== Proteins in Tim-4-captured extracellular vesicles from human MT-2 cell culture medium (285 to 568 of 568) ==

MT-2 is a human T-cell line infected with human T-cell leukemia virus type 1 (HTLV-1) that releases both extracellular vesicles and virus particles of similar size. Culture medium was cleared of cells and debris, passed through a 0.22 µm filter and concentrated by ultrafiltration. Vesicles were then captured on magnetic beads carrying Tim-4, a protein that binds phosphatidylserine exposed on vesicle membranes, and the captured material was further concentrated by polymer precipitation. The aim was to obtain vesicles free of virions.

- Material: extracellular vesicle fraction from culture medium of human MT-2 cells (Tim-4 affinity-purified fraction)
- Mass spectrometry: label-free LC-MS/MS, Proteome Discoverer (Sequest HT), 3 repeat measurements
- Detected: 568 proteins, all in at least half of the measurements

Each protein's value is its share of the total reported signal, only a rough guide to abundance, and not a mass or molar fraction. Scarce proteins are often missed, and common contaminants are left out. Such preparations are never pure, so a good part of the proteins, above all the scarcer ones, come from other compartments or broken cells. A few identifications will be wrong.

rank	gene_name	protein_name	amount (ppm)	found_in	known_location
285	PSME2	Proteasome activator complex subunit 2	360	3/3	
286	RAB5A	Ras-related protein Rab-5A	360	3/3	cell membrane and early endosome membrane
287	RAB22A	Ras-related protein Rab-22A	350	3/3	endosome membrane and cell membrane
288	PFKL	ATP-dependent 6-phosphofructokinase, liver type	350	3/3	cytoplasm
289	SEPTIN2	Septin-2	350	3/3	cytoplasm and cytoskeleton
290	ASNS	Asparagine synthetase [glutamine-hydrolyzing]	350	3/3	
291	LAMTOR1	Ragulator complex protein LAMTOR1	340	3/3	lysosome and late endosome membrane
292	HNRNPD	Heterogeneous nuclear ribonucleoprotein D0	340	3/3	nucleus and cytoplasm
293	VPS35	Vacuolar protein sorting-associated protein 35	340	3/3	cytoplasm and membrane
294	PPP1CA	Serine/threonine-protein phosphatase PP1-alpha catalytic subunit	340	3/3	cytoplasm and nucleus
295	IPO7	Importin-7	330	3/3	cytoplasm and nucleus
296	IL18R1	Interleukin-18 receptor 1	330	3/3	membrane
297	ZC3HAV1	Zinc finger CCCH-type antiviral protein 1	330	3/3	cytoplasm and nucleus
298	ADSS2	Adenylosuccinate synthetase isozyme 2	330	3/3	cytoplasm and mitochondrion
299	MRAS	Ras-related protein M-Ras	320	3/3	cell membrane
300	NPEPPS	Puromycin-sensitive aminopeptidase	320	3/3	cytoplasm and cytosol
301	USP5	Ubiquitin carboxyl-terminal hydrolase 5	320	3/3	cytoplasm and stress granule
302	ATP6AP2	Renin receptor	320	3/3	endoplasmic reticulum and lysosome
303	GPC6	Glypican-6	320	3/3	cell membrane and secreted
304	ACAT2	Acetyl-CoA acetyltransferase, cytosolic	320	3/3	cytoplasm and cytosol
305	LAMP2	Lysosome-associated membrane glycoprotein 2	320	3/3	lysosome and endosome membrane
306	TECPR1	Tectonin beta-propeller repeat-containing protein 1	310	3/3	cytoplasmic vesicle and autophagosome membrane
307	PFAS	Phosphoribosylformylglycinamidine synthase	310	3/3	cytoplasm
308	MCM7	DNA replication licensing factor MCM7	310	3/3	nucleus and chromosome
309	SLC44A2	Choline transporter-like protein 2	310	3/3	cell membrane and mitochondrion
310	GFPT1	Glutamine--fructose-6-phosphate aminotransferase [isomerizing] 1	300	3/3	
311	SLC12A7	Solute carrier family 12 member 7	300	3/3	cell membrane
312	PPP2R5D	Serine/threonine-protein phosphatase 2A 56 kDa regulatory subunit delta isoform	300	3/3	cytoplasm and nucleus
313	TGFBR3	Transforming growth factor beta receptor type 3	300	3/3	cell membrane and secreted
314	CD2AP	CD2-associated protein	300	3/3	cytoplasm and cytoskeleton
315	CAB39	Calcium-binding protein 39	290	3/3	cytoplasm
316	RAB29	Ras-related protein Rab-7L1	290	3/3	cell membrane and cytoplasm
317	STOM	Stomatin	290	3/3	cell membrane and cytoplasm
318	SNAP23	Synaptosomal-associated protein 23	280	3/3	cell membrane and synapse
319	MDH1	Malate dehydrogenase, cytoplasmic	280	3/3	cytoplasm and cytosol
320	HYOU1	Hypoxia up-regulated protein 1	280	3/3	endoplasmic reticulum
321	ARPC3	Actin-related protein 2/3 complex subunit 3	280	3/3	cytoplasm and cytoskeleton
322	ICAM2	Intercellular adhesion molecule 2	280	3/3	membrane and cell projection
323	CAMK2D	Calcium/calmodulin-dependent protein kinase type II subunit delta	280	3/3	cell membrane and sarcolemma
324	ABCE1	ATP-binding cassette sub-family E member 1	280	3/3	cytoplasm and mitochondrion
325	STX12	Syntaxin-12	270	3/3	endosome membrane and Golgi
326	EIF2S3	Eukaryotic translation initiation factor 2 subunit 3	270	3/3	cytoplasm and cytosol
327	RHOF	Rho-related GTP-binding protein RhoF	270	3/3	cell membrane and cytoplasm
328	CAPN7	Calpain-7	270	3/3	nucleus
329	STXBP3	Syntaxin-binding protein 3	270	3/3	cytoplasm and cytosol
330	APOE	Apolipoprotein E	270	3/3	secreted and extracellular space
331	PRRC1	Protein PRRC1	270	3/3	Golgi and cytoplasm
332	PAFAH1B2	Platelet-activating factor acetylhydrolase IB subunit alpha2	260	3/3	cytoplasm
333	HLA-G	HLA class I histocompatibility antigen, alpha chain G	260	3/3	cell membrane and endoplasmic reticulum
334	PDIA6	Protein disulfide-isomerase A6	260	3/3	endoplasmic reticulum and cell membrane
335	PRKCD	Protein kinase C delta type	260	3/3	cytoplasm and perinuclear region
336	CD47	Leukocyte surface antigen CD47	260	3/3	cell membrane
337	MPZ	Myelin protein P0	260	3/3	cell membrane and myelin membrane
338	PTPN23	Tyrosine-protein phosphatase non-receptor type 23	250	3/3	nucleus and cytoplasm
339	PTPRG	Receptor-type tyrosine-protein phosphatase gamma	250	3/3	membrane
340	PSMB2	Proteasome subunit beta type-2	250	3/3	cytoplasm and nucleus
341	AHSA1	Activator of 90 kDa heat shock protein ATPase homolog 1	250	3/3	cytoplasm and cytosol
342	TYK2	Non-receptor tyrosine-protein kinase TYK2	250	3/3	
343	STX4	Syntaxin-4	250	3/3	cell membrane and cell projection
344	CR2	Complement receptor type 2	250	3/3	cell membrane
345	ATP6V0A2	V-type proton ATPase 116 kDa subunit a 2	250	3/3	cell membrane and endosome membrane
346	RAB1B	Ras-related protein Rab-1B	250	3/3	cytoplasm and membrane
347	SAR1A	Small COPII coat GTPase SAR1A	240	3/3	endoplasmic reticulum and Golgi
348	AP2B1	AP-2 complex subunit beta	240	3/3	cell membrane and membrane
349	TMED9	Transmembrane emp24 domain-containing protein 9	240	3/3	endoplasmic reticulum and Golgi
350	ACACA	Acetyl-CoA carboxylase 1	240	3/3	cytoplasm and cytosol
351	BAG6	Large proline-rich protein BAG6	240	3/3	cytoplasm and cytosol
352	PGD	6-phosphogluconate dehydrogenase, decarboxylating	230	3/3	cytoplasm
353	DNAJA1	DnaJ homolog subfamily A member 1	230	3/3	membrane and cytoplasm
354	RUVBL2	RuvB-like 2	230	3/3	nucleus and nucleoplasm
355	PFDN5	Prefoldin subunit 5	230	3/3	nucleus and cytoplasm
356	RAC2	Ras-related C3 botulinum toxin substrate 2	230	3/3	cytoplasm
357	GALNT2	Polypeptide N-acetylgalactosaminyltransferase 2	230	3/3	Golgi and secreted
358	VPS13C	Intermembrane lipid transfer protein VPS13C	220	3/3	mitochondrion and lipid droplet
359	DDX6	Probable ATP-dependent RNA helicase DDX6	220	3/3	cytoplasm and p-body
360	NUCB2	Nucleobindin-2	220	3/3	Golgi and membrane
361	ERGIC1	Endoplasmic reticulum-Golgi intermediate compartment protein 1	220	3/3	endoplasmic reticulum and Golgi
362	MARS1	Methionine--tRNA ligase, cytoplasmic	220	3/3	cytoplasm and cytosol
363	BPNT2	Golgi-resident adenosine 3',5'-bisphosphate 3'-phosphatase	210	3/3	Golgi
364	UEVLD	Ubiquitin-conjugating enzyme E2 variant 3	210	3/3	
365	ALDOA	Fructose-bisphosphate aldolase A	210	3/3	cytoplasm and myofibril
366	PLAT	Tissue-type plasminogen activator	210	3/3	secreted and extracellular space
367	ARHGAP1	Rho GTPase-activating protein 1	200	3/3	cytoplasm
368	PRPS2	Ribose-phosphate pyrophosphokinase 2	200	3/3	
369	GET3	ATPase GET3	200	3/3	cytoplasm and endoplasmic reticulum
370	GNB3	Guanine nucleotide-binding protein G(I)/G(S)/G(T) subunit beta-3	200	3/3	
371	VPS4A	Vacuolar protein sorting-associated protein 4A	200	3/3	late endosome membrane and midbody
372	ITCH	E3 ubiquitin-protein ligase Itchy homolog	200	3/3	cell membrane and cytoplasm
373	RAB3D	Ras-related protein Rab-3D	190	3/3	cell membrane
374	DNAJC5	DnaJ homolog subfamily C member 5	190	3/3	cytoplasm and cytosol
375	EIF6	Eukaryotic translation initiation factor 6	190	3/3	cytoplasm and nucleus
376	CYB5R3	NADH-cytochrome b5 reductase 3	190	3/3	endoplasmic reticulum and mitochondrion
377	YWHAB	14-3-3 protein beta/alpha	190	3/3	cytoplasm and melanosome
378	SDCBP2	Syntenin-2	190	3/3	cytoplasm and nucleus
379	CYFIP2	Cytoplasmic FMR1-interacting protein 2	190	3/3	cytoplasm and nucleus
380	HLA-DRB1	HLA class II histocompatibility antigen, DRB1 beta chain	190	3/3	cell membrane and endoplasmic reticulum
381	DARS1	Aspartate--tRNA ligase, cytoplasmic	190	3/3	cytoplasm and cytosol
382	ITGAV	Integrin alpha-V	190	3/3	cell membrane and cell junction
383	EPHA2	Ephrin type-A receptor 2	180	3/3	cell membrane and cell projection
384	ULBP3	UL16-binding protein 3	180	3/3	cell membrane
385	UPF1	Regulator of nonsense transcripts 1	180	3/3	cytoplasm and p-body
386	PYGB	Glycogen phosphorylase, brain form	180	3/3	
387	CACYBP	Calcyclin-binding protein	180	3/3	nucleus and cytoplasm
388	PI4K2A	Phosphatidylinositol 4-kinase type 2-alpha	180	3/3	Golgi and membrane raft
389	TRAF1	TNF receptor-associated factor 1	180	3/3	
390	HPRT1	Hypoxanthine-guanine phosphoribosyltransferase	170	3/3	cytoplasm
391	SLC30A1	Proton-coupled zinc antiporter SLC30A1	170	3/3	cell membrane and basolateral cell membrane
392	EIF3F	Eukaryotic translation initiation factor 3 subunit F	170	3/3	cytoplasm
393	ATP2A2	Sarcoplasmic/endoplasmic reticulum calcium ATPase 2	170	3/3	endoplasmic reticulum and sarcoplasmic reticulum membrane
394	VPS37C	Vacuolar protein sorting-associated protein 37C	170	3/3	late endosome membrane
395	ACTG2	Actin, gamma-enteric smooth muscle	170	3/3	cytoplasm and cytoskeleton
396	GGH	Gamma-glutamyl hydrolase	170	3/3	secreted and extracellular space
397	GPR15	G-protein coupled receptor 15	170	3/3	cell membrane
398	CARM1	Histone-arginine methyltransferase CARM1	170	3/3	nucleus and cytoplasm
399	MYO1C	Unconventional myosin-Ic	160	3/3	cytoplasm and nucleus
400	SSR4	Translocon-associated protein subunit delta	160	3/3	endoplasmic reticulum
401	SEC23B	Protein transport protein Sec23B	160	3/3	cytoplasmic vesicle and copii-coated vesicle membrane
402	RAB6A	Ras-related protein Rab-6A	160	3/3	Golgi and cytoplasmic vesicle
403	AIMP2	Aminoacyl tRNA synthase complex-interacting multifunctional protein 2	160	3/3	cytoplasm and cytosol
404	ATP6V0A1	V-type proton ATPase 116 kDa subunit a 1	160	3/3	cytoplasmic vesicle and clathrin-coated vesicle membrane
405	ANKH	Mineralization regulator ANKH	160	3/3	cell membrane
406	C4A	Complement C4-A	160	3/3	secreted and synapse
407	TIGAR	Fructose-2,6-bisphosphatase TIGAR	160	3/3	cytoplasm and nucleus
408	SCARB2	Lysosome membrane protein 2	160	3/3	lysosome
409	KPNA2	Importin subunit alpha-1	160	3/3	cytoplasm and nucleus
410	WDR1	WD repeat-containing protein 1	160	3/3	cytoplasm and cytoskeleton
411	CAPZA2	F-actin-capping protein subunit alpha-2	160	3/3	
412	LAMTOR2	Ragulator complex protein LAMTOR2	150	3/3	late endosome membrane and lysosome
413	APRT	Adenine phosphoribosyltransferase	150	3/3	cytoplasm
414	STK10	Serine/threonine-protein kinase 10	150	3/3	cell membrane
415	BZW1	eIF5-mimic protein 2	150	3/3	
416	HSPD1	60 kDa heat shock protein, mitochondrial	150	3/3	mitochondrion
417	SNRPE	Small nuclear ribonucleoprotein E	150	3/3	cytoplasm and cytosol
418	TENM2	Teneurin-2	140	3/3	cell membrane and presynaptic cell membrane
419	CNNM4	Metal transporter CNNM4	140	3/3	cell membrane
420	RCC2	Protein RCC2	140	3/3	nucleus and nucleolus
421	RRM1	Ribonucleoside-diphosphate reductase large subunit	140	3/3	cytoplasm
422	F3	Tissue factor	140	3/3	membrane and secreted
423	COPZ1	Coatomer subunit zeta-1	140	3/3	cytoplasm and Golgi
424	GNA11	Guanine nucleotide-binding protein subunit alpha-11	140	3/3	cell membrane and cytoplasm
425	DDX1	ATP-dependent RNA helicase DDX1	140	3/3	nucleus and cytoplasm
426	IGF2BP3	Insulin-like growth factor 2 mRNA-binding protein 3	140	3/3	nucleus and cytoplasm
427	HNRNPH1	Heterogeneous nuclear ribonucleoprotein H	140	3/3	nucleus and nucleoplasm
428	HSD17B12	Very-long-chain 3-oxoacyl-CoA reductase	140	3/3	endoplasmic reticulum
429	PLPP2	Phospholipid phosphatase 2	140	3/3	membrane and cell membrane
430	PDXK	Pyridoxal kinase	140	3/3	cytoplasm and cytosol
431	CLIC1	Chloride intracellular channel protein 1	140	3/3	nucleus and cytoplasm
432	MYL12B	Myosin regulatory light chain 12B	130	3/3	
433	JAK1	Tyrosine-protein kinase JAK1	130	3/3	endomembrane system
434	BLVRA	Biliverdin reductase A	130	3/3	cytoplasm and cytosol
435	RAB5B	Ras-related protein Rab-5B	130	3/3	cell membrane and early endosome membrane
436	GNAQ	Guanine nucleotide-binding protein G(q) subunit alpha	130	3/3	cell membrane and Golgi
437	ZFYVE1	Zinc finger FYVE domain-containing protein 1	130	3/3	Golgi and endoplasmic reticulum
438	AKR1B1	Aldo-keto reductase family 1 member B1	130	3/3	cytoplasm
439	SEC24C	Protein transport protein Sec24C	130	3/3	cytoplasmic vesicle and copii-coated vesicle membrane
440	UBE2N	Ubiquitin-conjugating enzyme E2 N	120	3/3	nucleus and cytoplasm
441	BANF1	Barrier-to-autointegration factor	120	3/3	nucleus and chromosome
442	CTSC	Dipeptidyl peptidase 1	120	3/3	lysosome
443	SRGAP2	SLIT-ROBO Rho GTPase-activating protein 2	120	3/3	cell membrane and cell projection
444	SERINC1	Serine incorporator 1	120	3/3	endoplasmic reticulum
445	LGALS1	Galectin-1	120	3/3	secreted and extracellular space
446	KIDINS220	Kinase D-interacting substrate of 220 kDa	120	3/3	membrane and late endosome
447	YWHAG	14-3-3 protein gamma	120	3/3	cytoplasm and cytosol
448	NDRG1	Protein NDRG1	120	3/3	cytoplasm and cytosol
449	PRPSAP2	Phosphoribosyl pyrophosphate synthase-associated protein 2	110	3/3	
450	DHX15	ATP-dependent RNA helicase DHX15	110	3/3	nucleus and nucleolus
451	RTCB	RNA-splicing ligase RtcB homolog	110	2/3	nucleus and cytoplasm
452	DOCK10	Dedicator of cytokinesis protein 10	110	3/3	nucleus and cytoplasm
453	ABCF1	ATP-binding cassette sub-family F member 1	110	3/3	cytoplasm and nucleus
454	CEMIP2	Cell surface hyaluronidase CEMIP2	110	3/3	cell membrane
455	QARS1	Glutamine--tRNA ligase	110	3/3	cytoplasm and cytosol
456	MON2	Protein MON2 homolog	110	3/3	early endosome membrane
457	SF3B1	Splicing factor 3B subunit 1	110	3/3	nucleus
458	CUL4B	Cullin-4B	110	3/3	cytoplasm and nucleus
459	SEPTIN7	Septin-7	110	3/3	cytoplasm and chromosome
460	UBE2L3	Ubiquitin-conjugating enzyme E2 L3	110	3/3	nucleus and cytoplasm
461	KRAS	GTPase KRas	100	3/3	cell membrane and endomembrane system
462	HNRNPK	Heterogeneous nuclear ribonucleoprotein K	100	3/3	cytoplasm and nucleus
463	ZPR1	Zinc finger protein ZPR1	100	3/3	nucleus and nucleolus
464	TSPAN9	Tetraspanin-9	100	3/3	membrane
465	EIF3K	Eukaryotic translation initiation factor 3 subunit K	100	3/3	nucleus and cytoplasm
466	PTP4A3	Protein tyrosine phosphatase type IVA 3	100	3/3	cell membrane and early endosome
467	LMAN1	Protein ERGIC-53	99	3/3	endoplasmic reticulum and Golgi
468	LAP3	Cytosol aminopeptidase	98	3/3	cytoplasm
469	UMPS	Uridine 5'-monophosphate synthase	95	3/3	
470	DTX2	Probable E3 ubiquitin-protein ligase DTX2	93	3/3	cytoplasm and nucleus
471	RAB21	Ras-related protein Rab-21	92	3/3	endoplasmic reticulum and Golgi
472	LARS1	Leucine--tRNA ligase, cytoplasmic	91	3/3	cytoplasm
473	BAG2	BAG family molecular chaperone regulator 2	91	3/3	
474	RPN1	Dolichyl-diphosphooligosaccharide--protein glycosyltransferase subunit 1	90	3/3	endoplasmic reticulum and melanosome
475	JAK3	Tyrosine-protein kinase JAK3	90	3/3	endomembrane system and cytoplasm
476	ELMO1	Engulfment and cell motility protein 1	90	3/3	cytoplasm and cell membrane
477	PPP2R2D	Serine/threonine-protein phosphatase 2A 55 kDa regulatory subunit B delta isoform	90	3/3	cytoplasm
478	CPNE2	Copine-2	89	3/3	cytoplasm and nucleus
479	EIF2B1	Translation initiation factor eIF2B subunit alpha	89	3/3	cytoplasm and cytosol
480	SSRP1	FACT complex subunit SSRP1	88	3/3	nucleus and nucleolus
481	EIF3E	Eukaryotic translation initiation factor 3 subunit E	86	3/3	cytoplasm and nucleus
482	TXNDC17	Thioredoxin domain-containing protein 17	86	3/3	cytoplasm
483	ARHGEF2	Rho guanine nucleotide exchange factor 2	86	3/3	cytoplasm and cytoskeleton
484	GRK2	Beta-adrenergic receptor kinase 1	86	3/3	cytoplasm and cell membrane
485	PDIA3	Protein disulfide-isomerase A3	85	3/3	endoplasmic reticulum and melanosome
486	PPP5C	Serine/threonine-protein phosphatase 5	85	3/3	nucleus and cytoplasm
487	VPS4B	Vacuolar protein sorting-associated protein 4B	83	3/3	late endosome membrane
488	SEC24A	Protein transport protein Sec24A	82	3/3	cytoplasmic vesicle and copii-coated vesicle membrane
489	NCS1	Neuronal calcium sensor 1	82	3/3	Golgi and postsynaptic density
490	FDFT1	Squalene synthase	82	3/3	endoplasmic reticulum
491	TMEM87A	Transmembrane protein 87A	80	3/3	cell membrane and Golgi
492	RANBP1	Ran-specific GTPase-activating protein	79	3/3	
493	B2M	Beta-2-microglobulin	78	3/3	secreted and cell surface
494	APMAP	Adipocyte plasma membrane-associated protein	75	3/3	membrane
495	QSOX2	Sulfhydryl oxidase 2	74	3/3	membrane and secreted
496	HEATR1	HEAT repeat-containing protein 1	72	3/3	nucleus and nucleolus
497	PKN1	Serine/threonine-protein kinase N1	72	3/3	cytoplasm and nucleus
498	DHRS7	Dehydrogenase/reductase SDR family member 7	72	3/3	endoplasmic reticulum
499	SNRPB	Small nuclear ribonucleoprotein-associated proteins B and B'	71	3/3	cytoplasm and cytosol
500	RPS5	Small ribosomal subunit protein uS7	71	3/3	cytoplasm and nucleus
501	FDPS	Farnesyl pyrophosphate synthase	71	3/3	cytoplasm
502	GSPT1	Eukaryotic peptide chain release factor GTP-binding subunit ERF3A	70	2/3	
503	SEC23IP	SEC23-interacting protein	70	3/3	cytoplasmic vesicle and copii-coated vesicle membrane
504	KLC1	Kinesin light chain 1	67	3/3	cell projection and growth cone
505	ESD	S-formylglutathione hydrolase	67	3/3	cytoplasm and cytoplasmic vesicle
506	DDHD2	Triacylglycerol hydrolase DDHD2	65	3/3	cytoplasm and cytosol
507	EMG1	Ribosomal RNA small subunit methyltransferase NEP1	64	3/3	nucleus and nucleolus
508	CSNK2A1	Casein kinase II subunit alpha	64	3/3	nucleus
509	ENO2	Gamma-enolase	63	2/3	cytoplasm and cell membrane
510	SSB	Lupus La protein	63	3/3	nucleus
511	PALS2	Protein PALS2	62	3/3	membrane
512	SEC31A	Protein transport protein Sec31A	62	3/3	cytoplasm and cytoplasmic vesicle
513	NEDD4L	E3 ubiquitin-protein ligase NEDD4-like	62	3/3	cytoplasm and Golgi
514	SLC39A6	Zinc transporter ZIP6	61	3/3	cell membrane and cell projection
515	ATP6V0D1	V-type proton ATPase subunit d 1	61	3/3	membrane and lysosome
516	TRIM25	E3 ubiquitin/ISG15 ligase TRIM25	60	3/3	cytoplasm and stress granule
517	CD151	CD151 antigen	59	3/3	cell membrane
518	AP2S1	AP-2 complex subunit sigma	56	3/3	cell membrane and membrane
519	NUDCD1	NudC domain-containing protein 1	56	3/3	cytoplasm and nucleus
520	C12orf57	Protein C10	56	3/3	cytoplasm
521	ARL1	ADP-ribosylation factor-like protein 1	55	3/3	Golgi and membrane
522	NPC1	NPC intracellular cholesterol transporter 1	55	3/3	late endosome membrane and lysosome
523	GPR107	Protein GPR107	54	3/3	cell membrane and Golgi
524	DDX39A	ATP-dependent RNA helicase DDX39A	53	3/3	nucleus and cytoplasm
525	SLC27A2	Long-chain fatty acid transport protein 2	51	3/3	endoplasmic reticulum and peroxisome
526	SRM	Spermidine synthase	51	3/3	
527	ATXN10	Ataxin-10	51	3/3	cytoplasm and perinuclear region
528	NUCB1	Nucleobindin-1	50	3/3	Golgi and cytoplasm
529	EEF1A2	Elongation factor 1-alpha 2	49	3/3	endoplasmic reticulum
530	PRDX5	Peroxiredoxin-5, mitochondrial	49	3/3	mitochondrion and cytoplasm
531	PPP1CB	Serine/threonine-protein phosphatase PP1-beta catalytic subunit	47	3/3	cytoplasm and nucleus
532	XPNPEP1	Xaa-Pro aminopeptidase 1	47	3/3	cytoplasm and cytosol
533	DDX3X	ATP-dependent RNA helicase DDX3X	46	3/3	cell membrane and nucleus
534	TTLL12	Tubulin--tyrosine ligase-like protein 12	46	3/3	cytoplasm and midbody
535	FHOD1	FH1/FH2 domain-containing protein 1	46	3/3	cytoplasm and cytoskeleton
536	PDCD4	Programmed cell death protein 4	45	2/3	nucleus and cytoplasm
537	BABAM2	BRISC and BRCA1-A complex member 2	45	3/3	cytoplasm and nucleus
538	TARDBP	TAR DNA-binding protein 43	44	3/3	nucleus and cytoplasm
539	RAB12	Ras-related protein Rab-12	43	2/3	recycling endosome membrane and lysosome
540	RNPEP	Aminopeptidase B	42	3/3	secreted
541	RAC1	Ras-related C3 botulinum toxin substrate 1	41	3/3	cell membrane and melanosome
542	IPO9	Importin-9	41	3/3	cytoplasm and nucleus
543	NINJ2	Ninjurin-2	40	3/3	cell membrane
544	P4HB	Protein disulfide-isomerase	40	3/3	endoplasmic reticulum and melanosome
545	SLK	STE20-like serine/threonine-protein kinase	40	3/3	cytoplasm
546	RTRAF	RNA transcription, translation and transport factor protein	40	3/3	nucleus and cytoplasm
547	ITPA	Inosine triphosphate pyrophosphatase	39	3/3	cytoplasm
548	TPD52L2	Tumor protein D54	38	3/3	
549	PRKAR1A	cAMP-dependent protein kinase type I-alpha regulatory subunit	38	2/3	cell membrane
550	COPG2	Coatomer subunit gamma-2	38	3/3	cytoplasm and cytosol
551	RAB2B	Ras-related protein Rab-2B	38	2/3	cell membrane and endoplasmic reticulum
552	CALM1	Calmodulin-1	37	3/3	cytoplasm and cytoskeleton
553	EFR3A	Protein EFR3 homolog A	37	2/3	cell membrane and cytoplasm
554	PREP	Prolyl endopeptidase	36	2/3	cytoplasm
555	UBQLN2	Ubiquilin-2	34	2/3	cytoplasm and nucleus
556	AP3D1	AP-3 complex subunit delta-1	34	2/3	cytoplasm and Golgi
557	FMNL3	Formin-like protein 3	32	3/3	cytoplasm and cell membrane
558	RALB	Ras-related protein Ral-B	31	3/3	cell membrane and midbody
559	TRIP12	E3 ubiquitin-protein ligase TRIP12	31	3/3	nucleus and nucleoplasm
560	BRK1	Protein BRICK1	30	3/3	cytoplasm and cytoskeleton
561	BZW2	eIF5-mimic protein 1	29	2/3	cytoplasm
562	SNRNP200	U5 small nuclear ribonucleoprotein 200 kDa helicase	28	3/3	nucleus
563	ARHGEF1	Rho guanine nucleotide exchange factor 1	27	3/3	cytoplasm and membrane
564	FLAD1	FAD synthase	25	3/3	mitochondrion and cytoplasm
565	NOP56	Nucleolar protein 56	21	2/3	nucleus and nucleolus
566	GNAI1	Guanine nucleotide-binding protein G(i) subunit alpha-1	18	2/3	nucleus and cytoplasm
567	LRRC1	Leucine-rich repeat-containing protein 1	17	2/3	cytoplasm and membrane
568	EFNB1	Ephrin-B1	16	3/3	cell membrane and membrane raft